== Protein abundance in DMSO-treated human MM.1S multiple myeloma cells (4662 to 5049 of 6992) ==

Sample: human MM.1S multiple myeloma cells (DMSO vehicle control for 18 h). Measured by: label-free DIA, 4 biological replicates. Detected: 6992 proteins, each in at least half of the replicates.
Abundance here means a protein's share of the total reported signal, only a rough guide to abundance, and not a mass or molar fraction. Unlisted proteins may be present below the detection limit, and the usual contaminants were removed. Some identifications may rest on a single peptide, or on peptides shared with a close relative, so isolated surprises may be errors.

* ARRDC1  13 ppm
* HJURP  13 ppm
* KCTD5  13 ppm
* SNX30  13 ppm
* SESN2  13 ppm
* SEC22A  13 ppm
* TM9SF3  13 ppm
* GPALPP1  13 ppm
* MAP3K2  13 ppm
* LYRM4  13 ppm
* IQSEC1  13 ppm
* TGS1  13 ppm
* ARFIP2  13 ppm
* LIG4  13 ppm
* UBL7  13 ppm
* TAF8  13 ppm
* WHRN  13 ppm
* TMEM87B  13 ppm
* BLOC1S6  13 ppm
* ELP4  13 ppm
* MTCL1  13 ppm
* RBSN  13 ppm
* NEO1  13 ppm
* GPATCH2  13 ppm
* DPP8  13 ppm
* CAMKK2  13 ppm
* KIF21B  13 ppm
* AKAP11  13 ppm
* DLGAP5  13 ppm
* PHACTR4  13 ppm
* CGN  13 ppm
* SCOC  13 ppm
* OSBPL8  13 ppm
* UCKL1  13 ppm
* ZNF131  13 ppm
* TTC13  13 ppm
* CTH  13 ppm
* ACBD5  13 ppm
* INTS8  13 ppm
* SLC25A17  13 ppm
* RPS19BP1  13 ppm
* YME1L1  13 ppm
* FEM1B  13 ppm
* ZNF106  13 ppm
* GTF2H4  13 ppm
* CCDC102A  13 ppm
* ATG12  13 ppm
* NTAN1  13 ppm
* TNIP1  13 ppm
* ITGB1BP1  13 ppm
* ERGIC3  13 ppm
* ZMYM2  13 ppm
* KIF3A  13 ppm
* PCGF6  13 ppm
* COQ4  13 ppm
* OIP5  13 ppm
* SPDL1  13 ppm
* TBC1D7  13 ppm
* DENND1C  13 ppm
* ARHGAP35  13 ppm
* DMXL1  13 ppm
* PBX1/PBX2/PBX3  13 ppm
* TTF1  13 ppm
* CA8  13 ppm
* WDR83  13 ppm
* BRD8  13 ppm
* SECISBP2  13 ppm
* KATNA1  13 ppm
* SLC25A24  13 ppm
* ABL2  13 ppm
* TRAPPC6B  13 ppm
* PNKD  13 ppm
* GSTCD  13 ppm
* ANKRD54  13 ppm
* EPS15L1  13 ppm
* ATP11A/ATP11C/ATP11B  13 ppm
* SP2  13 ppm
* MAP3K1  13 ppm
* IDNK  13 ppm
* ARMH3  13 ppm
* NGRN  13 ppm
* ATL2  13 ppm
* TXNIP  13 ppm
* LIN9  13 ppm
* CENPB  13 ppm
* LRCH1  13 ppm
* BEND3  13 ppm
* GAA  13 ppm
* POR  13 ppm
* CEP128  13 ppm
* DGUOK  13 ppm
* CPTP  13 ppm
* FANCD2  13 ppm
* ERCC6  13 ppm
* MAZ  13 ppm
* PRUNE1  13 ppm
* DENND4C  13 ppm
* VWA5A  13 ppm
* STK3  13 ppm
* INTS6  13 ppm
* HTATIP2  13 ppm
* GTF2H3  13 ppm
* TDG  13 ppm
* ETNK1  13 ppm
* VAMP3  13 ppm
* SRBD1  13 ppm
* POLL  13 ppm
* PEX5  13 ppm
* TRIM5  13 ppm
* ALDH3A2  13 ppm
* LPCAT1  13 ppm
* POLG  13 ppm
* APMAP  12 ppm
* UBOX5  12 ppm
* ZSWIM8  12 ppm
* SIK2  12 ppm
* SCYL3  12 ppm
* RBKS  12 ppm
* MIEF1  12 ppm
* MND1  12 ppm
* MED6  12 ppm
* RBM19  12 ppm
* DNAH5  12 ppm
* SLC4A2  12 ppm
* CIAO3/NARF  12 ppm
* SNUPN  12 ppm
* TTI2  12 ppm
* WDR26  12 ppm
* DNAJC11  12 ppm
* MLLT6  12 ppm
* JMY  12 ppm
* PPIAL4C/PPIAL4G  12 ppm
* USP42  12 ppm
* WWC3  12 ppm
* POGK  12 ppm
* ECSIT  12 ppm
* INTS12  12 ppm
* GINS3  12 ppm
* DTL  12 ppm
* ACSL1  12 ppm
* TBCK  12 ppm
* AFF4  12 ppm
* PTAR1  12 ppm
* WDR45  12 ppm
* PDCD7  12 ppm
* IFRD2  12 ppm
* MAGT1  12 ppm
* TTC5  12 ppm
* CACUL1  12 ppm
* MIPEP  12 ppm
* GNAI1  12 ppm
* GPC4  12 ppm
* NLRP1  12 ppm
* FOCAD  12 ppm
* BCL2L13  12 ppm
* OCRL  12 ppm
* SRF  12 ppm
* IRS2  12 ppm
* TIMELESS  12 ppm
* L2HGDH  12 ppm
* RARS2  12 ppm
* GUF1  12 ppm
* GIPC1/GIPC3  12 ppm
* CBS  12 ppm
* MRPL51  12 ppm
* NAPB  12 ppm
* SOS1/SOS2  12 ppm
* XPO6  12 ppm
* PTER  12 ppm
* EDEM2  12 ppm
* TMX1  12 ppm
* ARFRP1  12 ppm
* ALKBH4  12 ppm
* MGA  12 ppm
* CWC25  12 ppm
* CCDC61  12 ppm
* NUDT18  12 ppm
* PDSS2  12 ppm
* PECR  12 ppm
* KIF15  12 ppm
* EHBP1  12 ppm
* GON4L/YY1AP1  12 ppm
* CORO1A  12 ppm
* HACL1  12 ppm
* FBXL18  12 ppm
* DDX11/DDX11L8  12 ppm
* CHKA  12 ppm
* SP140  12 ppm
* MTFR1  12 ppm
* NAA30  12 ppm
* AKAP1  12 ppm
* WDR45B  12 ppm
* OXA1L  12 ppm
* MOGS  12 ppm
* RNASEL  12 ppm
* SDCCAG8  12 ppm
* SIRT3  12 ppm
* MTFR2  12 ppm
* CNMD  12 ppm
* NPRL3  12 ppm
* RYBP  12 ppm
* ATP5F1B  12 ppm
* CYTH1  12 ppm
* CHMP4C  12 ppm
* BCL2L11  12 ppm
* MAP3K4  12 ppm
* ZCCHC17  12 ppm
* TENT4B  12 ppm
* MED22  12 ppm
* CCDC186  12 ppm
* CEP78  12 ppm
* FTL  12 ppm
* UPRT  12 ppm
* EVI2A  12 ppm
* SNX8  12 ppm
* AP4B1  12 ppm
* ALG1  12 ppm
* BCO1  12 ppm
* MED27  12 ppm
* DDX55  12 ppm
* WWP2  12 ppm
* CALCOCO2  12 ppm
* UBN2  12 ppm
* ZNF781  12 ppm
* RPAP2  12 ppm
* DHODH  12 ppm
* TCAF1  12 ppm
* SSBP2  12 ppm
* CASK  12 ppm
* ERCC5  12 ppm
* MINDY1  12 ppm
* PAPOLG  12 ppm
* ZC3H12A  12 ppm
* TMEM106B  12 ppm
* RTN4IP1  12 ppm
* NAV3  12 ppm
* N4BP2  12 ppm
* FAM98C  12 ppm
* HEMK2  12 ppm
* MON1B  12 ppm
* POFUT2  12 ppm
* HSD17B11  12 ppm
* FLNB  12 ppm
* DENND1A  12 ppm
* NCALD  12 ppm
* KHNYN  12 ppm
* CEP135  12 ppm
* LMBRD2  12 ppm
* RABL3  12 ppm
* TSC1  12 ppm
* VCF1  12 ppm
* NR2C2  12 ppm
* ITGB3BP  12 ppm
* SCCPDH  12 ppm
* AFF1  12 ppm
* KLHDC4  12 ppm
* OSBPL1A  12 ppm
* PRCP  12 ppm
* MAF1  12 ppm
* INTS15  12 ppm
* MGAT3  12 ppm
* RASSF2  12 ppm
* CHD9/CHD8  12 ppm
* DPH7  12 ppm
* TMCO1  12 ppm
* PHF21A  12 ppm
* SCRIB  12 ppm
* SEPHS2  12 ppm
* TCIRG1  12 ppm
* ATN1  12 ppm
* WFS1  12 ppm
* PIAS4  11 ppm
* ITM2C  11 ppm
* LIPE  11 ppm
* ATG16L1  11 ppm
* TRAT1  11 ppm
* MYOM2  11 ppm
* AGL  11 ppm
* GBA2  11 ppm
* CHD4  11 ppm
* CFAP410  11 ppm
* EXOC6B  11 ppm
* FBXO30  11 ppm
* TIFA  11 ppm
* AP4M1  11 ppm
* SERINC1  11 ppm
* RAD54L2  11 ppm
* EHD3  11 ppm
* SLC7A1  11 ppm
* CCDC137  11 ppm
* DHX57  11 ppm
* GOLIM4  11 ppm
* GNPNAT1  11 ppm
* DCP2  11 ppm
* ABI2  11 ppm
* HAUS3  11 ppm
* RGS14  11 ppm
* STAP1  11 ppm
* KXD1  11 ppm
* DCAF6  11 ppm
* LONP2  11 ppm
* PROS1  11 ppm
* RUBCN  11 ppm
* ASPM  11 ppm
* CLIC5  11 ppm
* MAGI2  11 ppm
* YAF2  11 ppm
* ICE2  11 ppm
* ZFAND2B  11 ppm
* STX10  11 ppm
* HPS5  11 ppm
* NDUFB4  11 ppm
* ACD  11 ppm
* ERBIN  11 ppm
* DOCK11  11 ppm
* TPRN  11 ppm
* HELB  11 ppm
* ZFC3H1  11 ppm
* ULK3  11 ppm
* CHM  11 ppm
* ZBTB38/ZBTB4  11 ppm
* INO80C  11 ppm
* CLK2  11 ppm
* ACTMAP  11 ppm
* MAPKAPK3  11 ppm
* GRAP/GRAPL  11 ppm
* MAP4K2  11 ppm
* CCDC71L  11 ppm
* MSRB3  11 ppm
* MED13  11 ppm
* PI4K2B  11 ppm
* FBXO38  11 ppm
* TRAPPC6A  11 ppm
* PTRH1  11 ppm
* GGNBP2  11 ppm
* HSCB  11 ppm
* NDUFB1  11 ppm
* REXO4  11 ppm
* GINS1  11 ppm
* UQCR10  11 ppm
* DPY19L1  11 ppm
* STT3A  11 ppm
* RAB4B  11 ppm
* CIC  11 ppm
* PHF19  11 ppm
* CRTAP  11 ppm
* DTNA  11 ppm
* GEMIN8  11 ppm
* NSMCE1  11 ppm
* NANP  11 ppm
* S100PBP  11 ppm
* BRD9  11 ppm
* SUOX  11 ppm
* STRADA  11 ppm
* VGLL4  11 ppm
* DGKZ  11 ppm
* ATP6V1C2  11 ppm
* BCL2  11 ppm
* NUP210  11 ppm
* PRKD1  11 ppm
* MMAB  11 ppm
* DDHD2  11 ppm
* TMEM214  11 ppm
* WWC1  11 ppm
* PARS2  11 ppm
* ORC5  11 ppm
* NXT1  11 ppm
* GPBP1  11 ppm
* PITPNA  11 ppm
* ZMPSTE24  11 ppm
* CLCN3  11 ppm
* ELMOD2  11 ppm
* SETX  11 ppm
* NDUFV3  11 ppm
* SLC25A12  11 ppm
* EIF2AK4  11 ppm
* FYCO1  11 ppm
* TYW5  11 ppm
* FOXP1  11 ppm
* TNRC6A  11 ppm
* ZNF24  11 ppm
* INPP1  11 ppm
* SDHAF4  11 ppm
* SYNE3  11 ppm
* UEVLD  11 ppm
* NFATC3  11 ppm
* MBNL2  11 ppm
* DENND3  11 ppm